## Human HEK293T lysate proteins captured by histone H1.2 mono-ubiquitylated at K64 versus unmodified H1.2

Lysine 64 lies in the central globular domain of linker histone H1.2, the part that contacts the nucleosome. Recombinant Strep-tagged H1.2 was joined to ubiquitin at this site by a non-cleavable click-chemistry linkage. This conjugate and unmodified H1.2 were used to pull down proteins from HEK293T cell lysate. The comparison shows how ubiquitin at K64 alters which proteins the histone binds.

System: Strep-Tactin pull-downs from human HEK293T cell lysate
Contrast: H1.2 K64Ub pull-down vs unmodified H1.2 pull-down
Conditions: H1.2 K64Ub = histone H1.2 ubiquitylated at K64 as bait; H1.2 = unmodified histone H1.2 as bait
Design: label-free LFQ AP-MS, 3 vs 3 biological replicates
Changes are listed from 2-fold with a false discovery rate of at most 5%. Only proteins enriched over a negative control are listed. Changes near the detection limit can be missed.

Of 1684 proteins tested, 58 were higher and 71 lower in “H1.2 K64Ub” than in “H1.2”.

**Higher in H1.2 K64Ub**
NISCH (Nischarin): 71x, 3/3 agree; GYS1 (Glycogen [starch] synthase, muscle): 27x, 3/3 agree; WASHC4 (WASH complex subunit 4): 23x, 3/3 agree; SIRT1 (NAD-dependent protein deacetylase sirtuin-1): 20x, 3/3 agree; USP34 (Ubiquitin carboxyl-terminal hydrolase 34): 15x, 3/3 agree; USP7 (Ubiquitin carboxyl-terminal hydrolase 7): 14x, 3/3 agree; HUWE1 (E3 ubiquitin-protein ligase HUWE1): 10x, 3/3 agree; USP4 (Ubiquitin carboxyl-terminal hydrolase 4): 9.6x, 3/3 agree; OLA1 (Obg-like ATPase 1): 7.2x, 3/3 agree; COPS7A (COP9 signalosome complex subunit 7a): 7.1x, 3/3 agree; GPS1 (COP9 signalosome complex subunit 1): 6.9x, 3/3 agree; PPP6C (Serine/threonine-protein phosphatase 6 catalytic subunit): 6.3x, 3/3 agree; CUL4B (Cullin-4B): 6.1x, 3/3 agree; IPO5 (Importin-5): 5.7x, 3/3 agree; CUL4A (Cullin-4A): 5.2x, 3/3 agree; LSM6 (U6 snRNA-associated Sm-like protein LSm6): 5.2x, 3/3 agree; PPIH (Peptidyl-prolyl cis-trans isomerase H): 4.6x, 3/3 agree; LSM8 (U6 snRNA-associated Sm-like protein LSm8): 4.5x, 3/3 agree; PRPF4 (U4/U6 small nuclear ribonucleoprotein Prp4): 4.5x, 3/3 agree.
ANAPC2 (Anaphase-promoting complex subunit 2): 4.4x, 3/3 agree; HEXIM1 (Protein HEXIM1): 4.3x, 3/3 agree; UBE2O ((E3-independent) E2 ubiquitin-conjugating enzyme): 4.2x, 3/3 agree; PRPF3 (U4/U6 small nuclear ribonucleoprotein Prp3): 4.2x, 3/3 agree; COPS2 (COP9 signalosome complex subunit 2): 4.2x, 3/3 agree; CDC16 (Cell division cycle protein 16 homolog): 3.9x, 3/3 agree; ARMC8 (Armadillo repeat-containing protein 8): 3.8x, 3/3 agree; COPS8 (COP9 signalosome complex subunit 8): 3.8x, 3/3 agree; COPS6 (COP9 signalosome complex subunit 6): 3.8x, 3/3 agree; COPS4 (COP9 signalosome complex subunit 4): 3.7x, 3/3 agree; COPS5 (COP9 signalosome complex subunit 5): 3.6x, 3/3 agree; CCNT2 (Cyclin-T2): 3.6x, 3/3 agree; SUMO1 (Small ubiquitin-related modifier 1): 3.3x, 3/3 agree; COPS7B (COP9 signalosome complex subunit 7b): 3.3x, 3/3 agree; LSM7 (U6 snRNA-associated Sm-like protein LSm7): 3.1x, 3/3 agree; LSM2 (U6 snRNA-associated Sm-like protein LSm2): 3.1x, 3/3 agree; SART3 (Spliceosome associated factor 3, U4/U6 recycling protein): 3x, 3/3 agree; ANAPC11 (Anaphase-promoting complex subunit 11): 2.9x, 3/3 agree; ANAPC7 (Anaphase-promoting complex subunit 7): 2.9x, 3/3 agree.
ANAPC4 (Anaphase-promoting complex subunit 4): 2.9x, 3/3 agree; RAN (GTP-binding nuclear protein Ran): 2.8x, 3/3 agree; PEX19/DCAF8 (Peroxisomal biogenesis factor 19): 2.8x, 3/3 agree; CDC27 (Cell division cycle protein 27 homolog): 2.8x, 3/3 agree; ANAPC1 (Anaphase-promoting complex subunit 1): 2.8x, 3/3 agree; ANAPC5 (Anaphase-promoting complex subunit 5): 2.8x, 3/3 agree; CDC23 (Cell division cycle protein 23 homolog): 2.8x, 3/3 agree; VIRMA (Protein virilizer homolog): 2.7x, 3/3 agree; ANAPC10 (Anaphase-promoting complex subunit 10): 2.7x, 3/3 agree; ANAPC16 (Anaphase-promoting complex subunit 16): 2.6x, 3/3 agree; PPM1G (Protein phosphatase 1G): 2.6x, 3/3 agree; TMCO6 (Transmembrane and coiled-coil domain-containing protein 6): 2.6x, 3/3 agree; TAF2 (Transcription initiation factor TFIID subunit 2): 2.6x, 3/3 agree; CDC26 (Anaphase-promoting complex subunit CDC26): 2.6x, 3/3 agree; SNU13 (NHP2-like protein 1): 2.5x, 3/3 agree; ANAPC13 (Anaphase-promoting complex subunit 13): 2.5x, 3/3 agree; MDN1 (Midasin): 2.5x, 3/3 agree; KPNA2 (Importin subunit alpha-1): 2.4x, 3/3 agree; CSE1L (Exportin-2): 2.3x, 3/3 agree.
FBL (rRNA 2'-O-methyltransferase fibrillarin): 2.2x, 3/3 agree.

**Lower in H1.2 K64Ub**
SEPSECS (O-phosphoseryl-tRNA(Sec) selenium transferase): 140x, 3/3 agree; RPRD2 (Regulation of nuclear pre-mRNA domain-containing protein 2): 57x, 3/3 agree; TOM1L2 (TOM1-like protein 2): 43x, 3/3 agree; IWS1 (Protein IWS1 homolog): 25x, 3/3 agree; RPRD1B (Regulation of nuclear pre-mRNA domain-containing protein 1B): 19x, 3/3 agree; HDGFL2 (Hepatoma-derived growth factor-related protein 2): 18x, 2/2 agree; RECQL5 (ATP-dependent DNA helicase Q5): 17x, 3/3 agree; CTR9 (RNA polymerase-associated protein CTR9 homolog): 15x, 3/3 agree; CDC73 (Parafibromin): 14x, 3/3 agree; PAF1 (RNA polymerase II-associated factor 1 homolog): 13x, 3/3 agree; RPRD1A (Regulation of nuclear pre-mRNA domain-containing protein 1A): 13x, 3/3 agree; SAP30BP (SAP30-binding protein): 12x, 3/3 agree.
UTP15 (U3 small nucleolar RNA-associated protein 15 homolog): 10x, 3/3 agree; LEO1 (RNA polymerase-associated protein LEO1): 7.7x, 3/3 agree; SKIC8 (Superkiller complex protein 8): 7.5x, 3/3 agree; CCNL2 (Cyclin-L2): 6.8x, 3/3 agree; CCNL1 (Cyclin-L1): 6.5x, 3/3 agree; RRP9 (U3 small nucleolar RNA-interacting protein 2): 6.1x, 3/3 agree; RPS7 (Small ribosomal subunit protein eS7): 5.8x, 3/3 agree; ZRANB2 (Zinc finger Ran-binding domain-containing protein 2): 5.7x, 3/3 agree; WDR43 (WD repeat-containing protein 43): 5.7x, 3/3 agree; SUPT6H (Transcription elongation factor SPT6): 5.4x, 3/3 agree; CWC27 (Spliceosome-associated protein CWC27 homolog): 5.2x, 3/3 agree; IPO7 (Importin-7): 5x, 3/3 agree.
NPM1 (Nucleophosmin): 4.6x, 3/3 agree; NPM3 (Nucleoplasmin-3): 4.4x, 3/3 agree; NCL (Nucleolin): 4x, 3/3 agree; MRPS12 (Small ribosomal subunit protein uS12m): 4x, 3/3 agree; MRPL54 (Large ribosomal subunit protein mL54): 3.8x, 3/3 agree; ITPRID2 (Protein ITPRID2): 3.8x, 2/2 agree; MIEF1 (Mitochondrial ribosome and complex I assembly factor AltMIEF1): 3.6x, 3/3 agree; NOL11 (Nucleolar protein 11): 3.6x, 3/3 agree; MRPL14 (Large ribosomal subunit protein uL14m): 3.4x, 3/3 agree; NOLC1 (Nucleolar and coiled-body phosphoprotein 1): 3.3x, 3/3 agree; CHCHD1 (Small ribosomal subunit protein mS37): 3.3x, 3/3 agree; SRSF6 (Serine/arginine-rich splicing factor 6): 3.1x, 3/3 agree.
ANP32B (Acidic leucine-rich nuclear phosphoprotein 32 family member B): 3x, 3/3 agree; EIF4A3 (Eukaryotic initiation factor 4A-III): 3x, 3/3 agree; HTATSF1 (17S U2 SnRNP complex component HTATSF1): 2.9x, 3/3 agree; POLR2D (DNA-directed RNA polymerase II subunit RPB4): 2.9x, 3/3 agree; INTS9 (Integrator complex subunit 9): 2.8x, 3/3 agree; INTS13 (Integrator complex subunit 13): 2.8x, 3/3 agree; CENPB (Major centromere autoantigen B): 2.8x, 3/3 agree; METTL17 (Ribosome assembly protein METTL17, mitochondrial): 2.8x, 3/3 agree; POLR2I (DNA-directed RNA polymerase II subunit RPB9): 2.7x, 3/3 agree; SET (Protein SET): 2.6x, 3/3 agree; CDK11B (Cyclin-dependent kinase 11B): 2.6x, 3/3 agree; POLR2J/POLR2J3/POLR2J2 (DNA-directed RNA polymerase II subunit RPB11-a): 2.5x, 3/3 agree.
MRPL46 (Large ribosomal subunit protein mL46): 2.5x, 3/3 agree; SUPT16H (FACT complex subunit SPT16): 2.5x, 3/3 agree; MRPL52 (Large ribosomal subunit protein mL52): 2.5x, 3/3 agree; RBM25 (RNA-binding protein 25): 2.5x, 3/3 agree; MRPL10 (Large ribosomal subunit protein uL10m): 2.4x, 3/3 agree; SRRT (Serrate RNA effector molecule homolog): 2.4x, 3/3 agree; MRPL57 (Large ribosomal subunit protein mL63): 2.4x, 3/3 agree; MRPS31 (Small ribosomal subunit protein mS31): 2.3x, 3/3 agree; MRPL55 (Large ribosomal subunit protein mL55): 2.3x, 3/3 agree; MRPS18C (Small ribosomal subunit protein bS18m): 2.2x, 3/3 agree; FTH1 (Ferritin heavy chain): 2.2x, 3/3 agree; MRPS35 (Small ribosomal subunit protein mS35): 2.2x, 3/3 agree.
METTL15 (12S rRNA N(4)-cytidine methyltransferase METTL15): 2.2x, 3/3 agree; SENP3 (Sentrin-specific protease 3): 2.2x, 3/3 agree; MRPS10 (Small ribosomal subunit protein uS10m): 2.2x, 3/3 agree; INTS7 (Integrator complex subunit 7): 2.2x, 3/3 agree; PRPF38A (Pre-mRNA-splicing factor 38A): 2.2x, 3/3 agree; INTS2 (Integrator complex subunit 2): 2.1x, 3/3 agree; POLR2A (DNA-directed RNA polymerase II subunit RPB1): 2.1x, 3/3 agree; MRPL50 (Large ribosomal subunit protein mL50): 2.1x, 3/3 agree; DCAF1 (DDB1- and CUL4-associated factor 1): 2.1x, 3/3 agree; MRPL12 (Large ribosomal subunit protein bL12m): 2.1x, 3/3 agree; INTS5 (Integrator complex subunit 5): 2x, 3/3 agree.

The ubiquitylated bait gains deubiquitylases (USP7, USP34, USP4), HUWE1, SIRT1, cullin-4 and COP9 signalosome subunits. It loses the PAF1 complex, RPRD proteins, IWS1, SPT6 and nucleolar proteins such as NPM1 and nucleolin. H1.2 itself is recovered at lower levels with this bait, so part of the loss of H1-associated proteins may reflect less bait on the beads.